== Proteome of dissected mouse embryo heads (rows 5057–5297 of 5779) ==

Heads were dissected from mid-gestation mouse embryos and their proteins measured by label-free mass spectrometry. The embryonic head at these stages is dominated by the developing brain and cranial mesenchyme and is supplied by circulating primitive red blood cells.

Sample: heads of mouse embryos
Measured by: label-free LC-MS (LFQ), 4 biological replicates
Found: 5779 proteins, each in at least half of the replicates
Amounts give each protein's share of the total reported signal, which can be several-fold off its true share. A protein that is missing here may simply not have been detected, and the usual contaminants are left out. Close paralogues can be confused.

symbol,accession,abundance (ppm)
Kifap3,P70188,4.3
Ptov1,Q91VU8,4.3
Zcchc9,Q8R1J3,4.3
Usp42,B2RQC2,4.3
Cep78,Q6IRU7,4.3
Sgf29,Q9DA08,4.3
Q8C3W1,Q8C3W1,4.3
Npat,Q8BMA5,4.3
Dis3l,Q8C0S1,4.3
Cdc26,Q99JP4,4.3
Lipa,Q9Z0M5,4.3
Rab28,Q99KL7,4.3
Ndufaf3,Q9JKL4,4.3
Ei24,Q61070,4.3
Rnf181,Q9CY62,4.3
Appl2,Q8K3G9,4.3
Epdr1,Q99M71,4.3
Cog8,Q9JJA2,4.3
Grpel2,O88396,4.3
Dsg2,O55111,4.3
Tinf2,Q9QXG9,4.2
Hax1,O35387,4.2
Cdc42se2,Q8BGH7,4.2
Mettl26,Q9DCS2,4.2
Gm45808,A0A1B0GSH8,4.2
Vipas39,Q8BGQ1,4.2
Fnbp1,Q80TY0,4.2
Fxyd6,Q9D164,4.2
Thbs1,P35441,4.2
Kdsr,Q6GV12,4.2
Sin3b,Q62141,4.2
Mis12,Q9CY25,4.2
Hdac4,Q6NZM9,4.2
Aldoc,P05063,4.2
Stx6,Q9JKK1,4.2
Ramac,Q9CQY2,4.2
Micu2,Q8CD10,4.2
Sphk2,Q9JIA7,4.2
Slc35b2,Q91ZN5,4.2
Nacad,Q5SWP3,4.2
Trip4,Q9QXN3,4.2
Lyrm2,Q8R033,4.2
Lemd3,Q9WU40,4.2
Nemp1,Q6ZQE4,4.2
Wdr89,Q9D0R9,4.2
Trmt10a,Q8C1Z8,4.2
Tbc1d7,Q9D0K0,4.2
Fgfr1,P16092,4.1
Dguok,Q9QX60,4.1
Mob2,Q8VI63,4.1
Mrps10,Q80ZK0,4.1
Ahcyl2,Q68FL4,4.1
Ctdnep1,Q3TP92,4.1
Mrps12,O35680,4.1
Pop7,Q9DCH2,4.1
Bcl10,Q9Z0H7,4.1
Zfp91,Q62511,4.1
Ddx28,Q9CWT6,4.1
Zfx,P17012,4.1
Wdr41,Q3UDP0,4.1
Angel2,Q8K1C0,4.1
Kat6a,Q8BZ21,4.1
Ilvbl,Q8BU33,4.1
Pank2,Q7M753,4.1
A430005L14Rik,Q80WR5,4.1
Sepsecs,Q6P6M7,4
Kif21b,Q9QXL1,4
Mars2,Q499X9,4
Pacs2,Q3V3Q7,4
Tspan9,Q8BJU2,4
Fam133b,Q9CVI2,4
Ccdc97,Q9DBT3,4
Bche,Q03311,4
Gnai1,B2RSH2,4
Iqsec1,Q8R0S2,4
Chmp7,Q8R1T1,4
Cdc42ep1,Q91W92,4
Gprc5c,Q8K3J9,4
Col12a1,Q60847,4
Coq4,Q8BGB8,4
Pus3,Q9JI38,4
Pwwp2a,Q69Z61,4
Kbtbd11,Q8BNW9,4
Brwd3,A2AHJ4,4
Gpalpp1,Q69ZC8,4
Esam,Q925F2,4
Ehbp1,Q69ZW3,4
Cfap418,Q3UJP5,4
Mical3,Q8CJ19,4
Cyth2,P63034,3.9
Stau2,Q8CJ67,3.9
Clptm1l,Q8BXA5,3.9
Tor1a,Q9ER39,3.9
Fam118b,Q8C569,3.9
Dcaf5,Q80T85,3.9
Spns1,Q8R0G7,3.9
Smim20,D3Z7Q2,3.9
Fibp,Q9JI19,3.9
Zbtb39,Q6PDK0,3.9
Med10,Q9CXU0,3.9
Rab3il1,Q8VDV3,3.9
Rapgef1,Q91ZZ2,3.9
Osbpl1a,Q91XL9,3.9
Prmt6,Q6NZB1,3.9
Fyco1,Q8VDC1,3.9
Yipf4,Q8C407,3.9
Atxn3,Q9CVD2,3.9
Ppt2,O35448,3.8
Anpep,P97449,3.8
Osbpl2,Q8BX94,3.8
Gprasp3,Q6PB60,3.8
Akap8l,Q9R0L7,3.8
Rc3h1,Q4VGL6,3.8
Ints6l,Q8BND4,3.8
Pigk,Q9CXY9,3.8
Mlxip,Q2VPU4,3.8
Casp8,O89110,3.8
Pank3,Q8R2W9,3.8
Slc30a1,Q60738,3.8
Dcp2,Q9CYC6,3.8
Pla2g15,Q8VEB4,3.8
Sapcd2,Q9D818,3.8
Banp,Q8VBU8,3.8
Ints15,Q8BGA7,3.8
Ifrd1,P19182,3.8
Mtmr9,Q9Z2D0,3.7
Znf592,Q8BHZ4,3.7
Zfyve9,A8Y5G5,3.7
Kdm4b,Q91VY5,3.7
Poc1a,Q8JZX3,3.7
Cep135,Q6P5D4,3.7
Mxra7,Q9CZH7,3.7
Map2k5,Q9WVS7,3.7
Usp46,P62069,3.7
Nqo2,Q9JI75,3.7
Heph,Q9Z0Z4,3.7
Slc33a1,Q99J27,3.7
Slc25a25,A2ASZ8,3.7
Klf13,Q9JJZ6,3.7
Malsu1,Q9CWV0,3.7
Mtatp6,P00848,3.7
Nr2f6,P43136,3.7
Arhgap21,Q6DFV3,3.7
Tacc1,Q6Y685,3.7
Pfkfb1,P70266,3.7
Kctd10,Q922M3,3.7
Fut11,Q8BHC9,3.7
Man2c1,Q91W89,3.7
Nudt19,P11930,3.6
Jmjd1c,Q69ZK6,3.6
Man2b2,O54782,3.6
Celsr2,Q9R0M0,3.6
Nek3,Q9R0A5,3.6
Fhip2a,Q8CDM8,3.6
P3h2,Q8CG71,3.6
Acsf3,Q3URE1,3.6
Gpatch11,Q3UFS4,3.6
Tspyl1,O88852,3.6
Ccdc91,Q0P6I6,3.6
Sorbs2,Q3UTJ2,3.6
Wwp2,Q9DBH0,3.6
Atrip,Q8BMG1,3.6
Hus1,Q8BQY8,3.6
Cyria,Q8BHZ0,3.6
Ankrd49,Q8VE42,3.6
Nfyb,P63139,3.6
Armh3,Q6PD19,3.6
Gmpr,Q9DCZ1,3.6
Mrtfa,Q8K4J6,3.6
Fahd2a,Q3TC72,3.6
Dph6,Q9CQ28,3.6
Fut8,Q9WTS2,3.5
Ino80b,Q99PT3,3.5
Cox11,Q6P8I6,3.5
Spg7,Q3ULF4,3.5
Sephs2,P97364,3.5
Isoc2a,P85094,3.5
Rnf187,Q8BFX1,3.5
Cdh6,P97326,3.5
Coa5,Q99M07,3.5
Fcho2,Q3UQN2,3.5
Gpam,Q61586,3.5
Taf8,Q9EQH4,3.5
Ube2j1,Q9JJZ4,3.5
Tsc22d2,E9Q7M2,3.5
Svbp,Q99LQ4,3.5
Selenon,D3Z2R5,3.5
Ldb3,Q9JKS4,3.5
Rnf14,Q9JI90,3.5
Cenpc,P49452,3.5
Nek1,P51954,3.5
Ankrd10,Q99LW0,3.5
Cab39l,Q9DB16,3.5
Slc6a6,O35316,3.5
Mgst3,Q9CPU4,3.5
Pten,O08586,3.4
Amacr,O09174,3.4
Kif1a,P33173,3.4
Otulin,Q3UCV8,3.4
Ing3,Q8VEK6,3.4
Epha2,Q03145,3.4
Tatdn1,Q6P8M1,3.4
Ccdc61,Q3UJV1,3.4
Wee1,P47810,3.4
Pcdh1,Q8CFX3,3.4
Sdk2,Q6V4S5,3.4
Aktip,Q64362,3.4
Insr,P15208,3.4
Ptpmt1,Q3U926,3.4
Nopchap1,Q9CX66,3.4
Arhgap18,Q8K0Q5,3.4
Kif14,L0N7N1,3.4
Engase,Q8BX80,3.4
Rab3ip,Q68EF0,3.4
Cept1,Q8BGS7,3.4
Kdm8,Q9CXT6,3.4
Elavl3,Q60900,3.3
Tfcp2,Q9ERA0,3.3
Pgpep1,Q9ESW8,3.3
Cert1,Q9EQG9,3.3
Ppm1d,Q9QZ67,3.3
Lemd2,Q6DVA0,3.3
Zmym3,Q9JLM4,3.3
Wdr59,Q8C0M0,3.3
Tada1,Q99LM9,3.3
Ppp1r13l,Q5I1X5,3.3
Fv1,P70213,3.3
5730455P16Rik,Q9CYI0,3.3
Inpp5b,Q8K337,3.3
Uxt,Q9WTZ0,3.3
Kansl2,Q8BQR4,3.3
Pex12,Q8VC48,3.3
Ogfod1,Q3U0K8,3.3
Notch1,Q01705,3.3
Mpp2,Q9WV34,3.3
Fmnl3,Q6ZPF4,3.3
Clasrp,Q8CFC7,3.2
Hunk,O88866,3.2
Khdc4,Q3TCX3,3.2
Ak6,Q8VCP8,3.2
Spp2,Q8K1I3,3.2